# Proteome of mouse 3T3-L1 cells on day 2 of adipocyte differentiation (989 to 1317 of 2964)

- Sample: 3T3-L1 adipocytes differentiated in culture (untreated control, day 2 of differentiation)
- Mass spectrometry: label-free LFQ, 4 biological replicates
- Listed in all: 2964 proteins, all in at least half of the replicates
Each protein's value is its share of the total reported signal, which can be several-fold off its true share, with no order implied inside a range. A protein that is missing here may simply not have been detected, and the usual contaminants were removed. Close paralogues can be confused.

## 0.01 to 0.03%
- Aacs (Acetoacetyl-CoA synthetase)
- Acad9 (Complex I assembly factor ACAD9, mitochondrial)
- Acadm (Medium-chain specific acyl-CoA dehydrogenase, mitochondrial)
- Acads (Short-chain specific acyl-CoA dehydrogenase, mitochondrial)
- Aco1 (Cytoplasmic aconitate hydratase)
- Acot9/Acot10 (Acyl-coenzyme A thioesterase 9, mitochondrial)
- Add1 (Alpha-adducin)
- Adh7 (All-trans-retinol dehydrogenase [NAD(+)] ADH7)
- Adsl (Adenylosuccinate lyase)
- Adss2 (Adenylosuccinate synthetase isozyme 2)
- Aifm1 (Apoptosis-inducing factor 1, mitochondrial)
- Aip (AH receptor-interacting protein)
- Ak3 (GTP:AMP phosphotransferase AK3, mitochondrial)
- Akr7a2 (Aflatoxin B1 aldehyde reductase member 2)
- Akt1/Akt3 (RAC-alpha serine/threonine-protein kinase)
- Alad (Delta-aminolevulinic acid dehydratase)
- Aldh7a1 (Alpha-aminoadipic semialdehyde dehydrogenase)
- Anp32e (Acidic leucine-rich nuclear phosphoprotein 32 family member E)
- Ap2a1 (AP-2 complex subunit alpha-1)
- Ap3b1 (AP-3 complex subunit beta-1)
- Arap1 (Arf-GAP with Rho-GAP domain, ANK repeat and PH domain-containing protein 1)
- Arl3 (ADP-ribosylation factor-like protein 3)
- Arpc5l (Actin-related protein 2/3 complex subunit 5-like protein)
- Asl (Argininosuccinate lyase)
- Atg3 (Ubiquitin-like-conjugating enzyme ATG3)
- Atosa (Atos homolog protein A)
- Atp13a1 (Endoplasmic reticulum transmembrane helix translocase)
- Atp2b1 (Plasma membrane calcium-transporting ATPase 1)
- Atp5mk (ATP synthase F(0) complex subunit k, mitochondrial)
- Atp6v1c1 (V-type proton ATPase subunit C 1)
- Atp6v1d (V-type proton ATPase subunit D)
- Atp6v1f (V-type proton ATPase subunit F)
- Atxn10 (Ataxin-10)
- Bag6 (Large proline-rich protein BAG6)
- Baiap2 (BAR/IMD domain-containing adapter protein 2)
- Bax (Apoptosis regulator BAX)
- Blmh (Bleomycin hydrolase)
- Blvra (Biliverdin reductase A)
- Blvrb (Flavin reductase (NADPH))
- Bsg (Basigin)
- Ca13 (Carbonic anhydrase 13)
- Camk1 (Calcium/calmodulin-dependent protein kinase type 1)
- Capn1 (Calpain-1 catalytic subunit)
- Cavin2 (Caveolae-associated protein 2)
- Ccar1 (Cell division cycle and apoptosis regulator protein 1)
- Cd9 (CD9 antigen)
- Cfl2 (Cofilin-2)
- Chchd3 (MICOS complex subunit Mic19)
- Chd4 (Chromodomain-helicase-DNA-binding protein 4)
- Chm (Rab proteins geranylgeranyltransferase component A 1)
- Chordc1 (Cysteine and histidine-rich domain-containing protein 1)
- Ciapin1 (Anamorsin)
- Clpp (ATP-dependent Clp protease proteolytic subunit, mitochondrial)
- Cmtm3 (CKLF-like MARVEL transmembrane domain-containing protein 3)
- Col4a2 (Collagen alpha-2(IV) chain)
- Col5a2 (Collagen alpha-2(V) chain)
- Cops2 (COP9 signalosome complex subunit 2)
- Cops7a (COP9 signalosome complex subunit 7a)
- Cox7a2 (Cytochrome c oxidase subunit 7A2, mitochondrial)
- Cpne3 (Copine-3)
- Cpt2 (Carnitine O-palmitoyltransferase 2, mitochondrial)
- Crk (Adapter molecule crk)
- Crocc (Rootletin)
- Crtap (Cartilage-associated protein)
- Csnk2b (Casein kinase II subunit beta)
- Ctnnb1 (Catenin beta-1)
- Ctps1 (CTP synthase 1)
- Cyrib (CYFIP-related Rac1 interactor B)
- Dclk1 (Serine/threonine-protein kinase DCLK1)
- Dcps (m7GpppX diphosphatase)
- Dctn1 (Dynactin subunit 1)
- Ddt (D-dopachrome decarboxylase)
- Ddx19a (ATP-dependent RNA helicase DDX19A)
- Ddx21 (Nucleolar RNA helicase 2)
- Ddx39a (ATP-dependent RNA helicase DDX39A)
- Dhfr (Dihydrofolate reductase)
- Dhx15 (ATP-dependent RNA helicase DHX15)
- Dkc1 (H/ACA ribonucleoprotein complex subunit DKC1)
- Dnaja1 (DnaJ homolog subfamily A member 1)
- Dnaja2 (DnaJ homolog subfamily A member 2)
- Dnm1l (Dynamin-1-like protein)
- Dysf (Dysferlin)
- Echdc2 (Enoyl-CoA hydratase domain-containing protein 2, mitochondrial)
- Edc4 (Enhancer of mRNA-decapping protein 4)
- Eftud2 (116 kDa U5 small nuclear ribonucleoprotein component)
- Eif3e (Eukaryotic translation initiation factor 3 subunit E)
- Eif3j1 (Eukaryotic translation initiation factor 3 subunit J-A)
- Eif3m (Eukaryotic translation initiation factor 3 subunit M)
- Eif4a3 (Eukaryotic initiation factor 4A-III)
- Eif5 (Eukaryotic translation initiation factor 5)
- Eif5b (Eukaryotic translation initiation factor 5B)
- Epb41l3 (Band 4.1-like protein 3)
- Ephx2 (Bifunctional epoxide hydrolase 2)
- Erlin2 (Erlin-2)
- Esyt2 (Extended synaptotagmin-2)
- Faf2 (FAS-associated factor 2)
- Fbn1 (Fibrillin-1)
- Fbxo2 (F-box only protein 2)
- Fermt2 (Fermitin family homolog 2)
- Fnta (Protein farnesyltransferase/geranylgeranyltransferase type-1 subunit alpha)
- Fstl1 (Follistatin-related protein 1)
- Fubp1 (Far upstream element-binding protein 1)
- G6pdx (Glucose-6-phosphate 1-dehydrogenase X)
- Galk2 (N-acetylgalactosamine kinase)
- Gas1 (Growth arrest-specific protein 1)
- Glrx5 (Glutaredoxin-related protein 5, mitochondrial)
- Glul (Glutamine synthetase)
- Gmds (GDP-mannose 4,6 dehydratase)
- Gmps (GMP synthase [glutamine-hydrolyzing])
- Gna11 (Guanine nucleotide-binding protein subunit alpha-11)
- Gnai3 (Guanine nucleotide-binding protein G(i) subunit alpha-3)
- Gnaq (Guanine nucleotide-binding protein G(q) subunit alpha)
- Gnpda1 (Glucosamine-6-phosphate deaminase 1)
- Golt1b (Vesicle transport protein GOT1B)
- Gorasp2 (Golgi reassembly-stacking protein 2)
- Gpd2 (Glycerol-3-phosphate dehydrogenase, mitochondrial)
- Gpx7 (Glutathione peroxidase 7)
- Grhpr (Glyoxylate reductase/hydroxypyruvate reductase)
- Gspt1 (Eukaryotic peptide chain release factor GTP-binding subunit ERF3A)
- Hadhb (Trifunctional enzyme subunit beta, mitochondrial)
- Hdhd2 (Haloacid dehalogenase-like hydrolase domain-containing protein 2)
- Hmgb1 (High mobility group protein B1)
- Hmox1 (Heme oxygenase 1)
- Hnrnpul2 (Heterogeneous nuclear ribonucleoprotein U-like protein 2)
- Hp1bp3 (Heterochromatin protein 1-binding protein 3)
- Hprt1 (Hypoxanthine-guanine phosphoribosyltransferase)
- Hs1bp3 (HCLS1-binding protein 3)
- Hsd17b11 (Estradiol 17-beta-dehydrogenase 11)
- Huwe1 (E3 ubiquitin-protein ligase HUWE1)
- Hyou1 (Hypoxia up-regulated protein 1)
- Idh3b (Isocitrate dehydrogenase)
- Idh3g (Isocitrate dehydrogenase [NAD] subunit gamma 1, mitochondrial)
- Ifitm2 (Interferon-induced transmembrane protein 2)
- Ilf3 (Interleukin enhancer-binding factor 3)
- Ilk (Scaffold protein ILK)
- Impact (Protein IMPACT)
- Isoc2a (Isochorismatase domain-containing protein 2A)
- Isyna1 (Inositol-3-phosphate synthase 1)
- Itga5 (Integrin alpha-5)
- Ivd (Isovaleryl-CoA dehydrogenase, mitochondrial)
- Khdrbs1 (KH domain-containing, RNA-binding, signal transduction-associated protein 1)
- Kif5b (Kinesin-1 heavy chain)
- Lamtor2 (Ragulator complex protein LAMTOR2)
- Laptm4a (Lysosomal-associated transmembrane protein 4A)
- Lgals9 (Galectin-9)
- Lmnb1 (Lamin-B1)
- Lnpep (Leucyl-cystinyl aminopeptidase)
- Lrpap1 (Alpha-2-macroglobulin receptor-associated protein)
- Lrrc40 (Leucine-rich repeat-containing protein 40)
- Lsm8 (U6 snRNA-associated Sm-like protein LSm8)
- Lta4h (Leukotriene A-4 hydrolase)
- Lypla1 (Acyl-protein thioesterase 1)
- Lypla2 (Acyl-protein thioesterase 2)
- M6pr (Cation-dependent mannose-6-phosphate receptor)
- Maoa (Amine oxidase [flavin-containing] A)
- Map1lc3b/Map1lc3a (Microtubule-associated protein 1 light chain 3 beta)
- Mapk3 (Mitogen-activated protein kinase 3)
- Mapre2 (Microtubule-associated protein RP/EB family member 2)
- Mars1 (Methionine--tRNA ligase, cytoplasmic)
- Mat2a (S-adenosylmethionine synthase isoform type-2)
- Mcm2 (DNA replication licensing factor MCM2)
- Mcm3 (DNA replication licensing factor MCM3)
- Mcm5 (DNA replication licensing factor MCM5)
- Mcm7 (DNA replication licensing factor MCM7)
- Me1 (NADP-dependent malic enzyme)
- Mettl3 (N(6)-adenosine-methyltransferase catalytic subunit METTL3)
- Mgst1 (Microsomal glutathione S-transferase 1)
- Mmut (Methylmalonyl-CoA mutase, mitochondrial)
- Mogs (Mannosyl-oligosaccharide glucosidase)
- Mrpl12 (Large ribosomal subunit protein bL12m)
- Mtarc2 (Mitochondrial amidoxime reducing component 2)
- Mthfd1l (Monofunctional C1-tetrahydrofolate synthase, mitochondrial)
- Mydgf (Myeloid-derived growth factor)
- Nap1l4 (Nucleosome assembly protein 1-like 4)
- Napa (Alpha-soluble NSF attachment protein)
- Naxe (NAD(P)H-hydrate epimerase)
- Ndufa12 (NADH dehydrogenase [ubiquinone] 1 alpha subcomplex subunit 12)
- Ndufab1 (Acyl carrier protein, mitochondrial)
- Ndufb10 (NADH dehydrogenase [ubiquinone] 1 beta subcomplex subunit 10)
- Ndufb4 (NADH dehydrogenase [ubiquinone] 1 beta subcomplex subunit 4)
- Ndufs2 (NADH dehydrogenase [ubiquinone] iron-sulfur protein 2, mitochondrial)
- Ndufs3 (NADH dehydrogenase [ubiquinone] iron-sulfur protein 3, mitochondrial)
- Ndufv1 (NADH dehydrogenase [ubiquinone] flavoprotein 1, mitochondrial)
- Niban2 (Protein Niban 2)
- Nisch (Nischarin)
- Nln (Neurolysin, mitochondrial)
- Nmt1 (Glycylpeptide N-tetradecanoyltransferase 1)
- Npm3 (Nucleoplasmin-3)
- Nt5c (5'(3')-deoxyribonucleotidase, cytosolic type)
- Nt5c2 (Cytosolic purine 5'-nucleotidase)
- Nucb1 (Nucleobindin-1)
- Numa1 (Nuclear mitotic apparatus protein 1)
- Oat (Ornithine aminotransferase, mitochondrial)
- Os9 (Protein OS-9)
- P3h1 (Prolyl 3-hydroxylase 1)
- Pabpc4 (Polyadenylate-binding protein)
- Pafah1b1 (Platelet-activating factor acetylhydrolase IB subunit beta)
- Pafah1b3 (Platelet-activating factor acetylhydrolase IB subunit alpha1)
- Papss1 (Bifunctional 3'-phosphoadenosine 5'-phosphosulfate synthase 1)
- Parp1 (Poly [ADP-ribose] polymerase 1)
- Pcyox1 (Prenylcysteine oxidase 1)
- Pdcd4 (Programmed cell death protein 4)
- Pdcd6 (Programmed cell death protein 6)
- Pdxdc1 (Pyridoxal-dependent decarboxylase domain-containing protein 1)
- Pepd (Xaa-Pro dipeptidase)
- Pfas (Phosphoribosylformylglycinamidine synthase)
- Pfdn1 (Prefoldin subunit 1)
- Pfdn2 (Prefoldin subunit 2)
- Pfdn6 (Prefoldin subunit 6)
- Pfkm (ATP-dependent 6-phosphofructokinase, muscle type)
- Pfkp (ATP-dependent 6-phosphofructokinase, platelet type)
- Phpt1 (14 kDa phosphohistidine phosphatase)
- Pin1 (Peptidyl-prolyl cis-trans isomerase NIMA-interacting 1)
- Plekhf1 (Pleckstrin homology domain-containing family F member 1)
- Pnn (Pinin)
- Pofut2 (GDP-fucose protein O-fucosyltransferase 2)
- Por (NADPH--cytochrome P450 reductase)
- Ppp1cb (Serine/threonine-protein phosphatase PP1-beta catalytic subunit)
- Ppp1r14b (Protein phosphatase 1 regulatory subunit 14B)
- Ppp1r7 (Protein phosphatase 1 regulatory subunit 7)
- Ppp2r1b (Serine/threonine-protein phosphatase 2A 65 kDa regulatory subunit A beta isoform)
- Ppt1 (Palmitoyl-protein thioesterase 1)
- Praf2 (PRA1 family protein 2)
- Prrc1 (Protein PRRC1)
- Psma5 (Proteasome subunit alpha type-5)
- Psmd9 (26S proteasome non-ATPase regulatory subunit 9)
- Ptgs1 (Prostaglandin G/H synthase 1)
- Ptpa (Serine/threonine-protein phosphatase 2A activator)
- Pttg1ip (Pituitary tumor-transforming gene 1 protein-interacting protein)
- Puf60 (Poly(U)-binding-splicing factor PUF60)
- Pura (Transcriptional activator protein Pur-alpha)
- Pxk (PX domain-containing protein kinase-like protein)
- Pycr2 (Pyrroline-5-carboxylate reductase 2)
- Qars1 (Glutamine--tRNA ligase)
- Qdpr (Dihydropteridine reductase)
- Rab21 (Ras-related protein Rab-21)
- Rab29/Rab38/Rab32 (Ras-related protein Rab-7L1)
- Rab5a (Ras-related protein Rab-5A)
- Rad23a (UV excision repair protein RAD23 homolog A)
- Ralb (Ras-related protein Ral-B)
- Raly (RNA-binding protein Raly)
- Rangap1 (Ran GTPase-activating protein 1)
- Rap1gds1 (Rap1 GTPase-GDP dissociation stimulator 1)
- Rbm14 (RNA-binding protein 14)
- Rbx1 (E3 ubiquitin-protein ligase RBX1)
- Rcc1 (Regulator of chromosome condensation)
- Rcn2 (Reticulocalbin-2)
- Relch (RAB11-binding protein RELCH)
- Rmc1 (Regulator of MON1-CCZ1 complex)
- Rpe (Ribulose-phosphate 3-epimerase)
- Rpl37a (Large ribosomal subunit protein eL43)
- Rragc (Ras-related GTP-binding protein C)
- Rsl1d1 (Ribosomal L1 domain-containing protein 1)
- Rsu1 (Ras suppressor protein 1)
- Ruvbl2 (RuvB-like 2)
- Sacm1l (Phosphatidylinositol-3-phosphatase SAC1)
- Sae1 (SUMO-activating enzyme subunit 1)
- Sarnp (SAP domain-containing ribonucleoprotein)
- Scp2 (Sterol carrier protein 2)
- Sec23ip (SEC23-interacting protein)
- Sec24d (SEC24 homolog D, COPII coat complex component)
- Selenof (Selenoprotein F)
- Sephs1 (Selenide, water dikinase 1)
- Septin5 (Septin-5)
- Serpinb9 (Leukocyte elastase inhibitor)
- Sf3a3 (Splicing factor 3A subunit 3)
- Sf3b1 (Splicing factor 3B subunit 1)
- Sf3b2 (Splicing factor 3B subunit 2)
- Sfxn1 (Sideroflexin-1)
- Sgta (Small glutamine-rich tetratricopeptide repeat-containing protein alpha)
- Sh3kbp1 (SH3 domain-containing kinase-binding protein 1)
- Shmt1 (Serine hydroxymethyltransferase, cytosolic)
- Slc25a11 (Mitochondrial 2-oxoglutarate/malate carrier protein)
- Slc25a13 (Electrogenic aspartate/glutamate antiporter SLC25A13, mitochondrial)
- Snap23 (Synaptosomal-associated protein 23)
- Snap29 (Synaptosomal-associated protein 29)
- Snrnp200 (U5 small nuclear ribonucleoprotein 200 kDa helicase)
- Snrnp40 (U5 small nuclear ribonucleoprotein 40 kDa protein)
- Snrpa (U1 small nuclear ribonucleoprotein A)
- Snrpc (U1 small nuclear ribonucleoprotein C)
- Snx1 (Sorting nexin-1)
- Snx9 (Sorting nexin-9)
- Soat1 (Sterol O-acyltransferase 1)
- Son (Protein SON)
- Sord (Sorbitol dehydrogenase)
- Sqstm1 (Sequestosome-1)
- Srp68 (Signal recognition particle subunit SRP68)
- Srp72 (Signal recognition particle subunit SRP72)
- Srprb (Signal recognition particle receptor subunit beta)
- Srsf5 (Serine/arginine-rich splicing factor 5)
- Ssr1 (Translocon-associated protein subunit alpha)
- Stat1 (Signal transducer and activator of transcription 1)
- Stom (Stomatin)
- Stub1 (E3 ubiquitin-protein ligase CHIP)
- Sugt1 (Protein SGT1 homolog)
- Syne2 (Nesprin-2)
- Taf15 (TAF15 RNA polymerase II, TATA box binding protein (TBP)-associated factor)
- Tbc1d8b (TBC1 domain family member 8B)
- Tcirg1 (V-type proton ATPase subunit a)
- Tex264 (Testis-expressed protein 264 homolog)
- Timm8a1 (Mitochondrial import inner membrane translocase subunit Tim8 A)
- Tmed4 (Transmembrane emp24 domain-containing protein 4)
- Tmem33 (Transmembrane protein 33)
- Tmod3 (Tropomodulin-3)
- Tollip (Toll-interacting protein)
- Tom1 (Target of Myb1 membrane trafficking protein)
- Tomm22 (Mitochondrial import receptor subunit TOM22 homolog)
- Tomm40 (Mitochondrial import receptor subunit TOM40 homolog)
- Tomm70 (Mitochondrial import receptor subunit TOM70)
- Top1 (DNA topoisomerase 1)
- Tor1aip1 (Torsin-1A-interacting protein 1)
- Tpd52l2 (Tumor protein D54)
- Tpp2 (Tripeptidyl-peptidase 2)
- Tradd (Tumor necrosis factor receptor type 1-associated DEATH domain protein)
- Trmt112 (Multifunctional methyltransferase subunit TRM112-like protein)
- Txn2 (Thioredoxin, mitochondrial)
- Txnrd1 (Thioredoxin reductase 1, cytoplasmic)
- Ube2k (Ubiquitin-conjugating enzyme E2 K)
- Ubqln1 (Ubiquilin-1)
- Uchl3 (Ubiquitin carboxyl-terminal hydrolase isozyme L3)
- Ugt1a6/Ugt1a9/Ugt1a2 (UDP-glucuronosyltransferase 1A6)
- Upf1 (Regulator of nonsense transcripts 1)
- Uqcrb (Cytochrome b-c1 complex subunit 7)
- Uqcrc2 (Cytochrome b-c1 complex subunit 2, mitochondrial)
- Usp9x (Ubiquitin carboxyl-terminal hydrolase 9X)
- Vwa5a (von Willebrand factor A domain-containing protein 5A)
- Wdr11 (WD repeat-containing protein 11)
- Ybx3 (Y-box-binding protein 3)
- Zyx (Zyxin)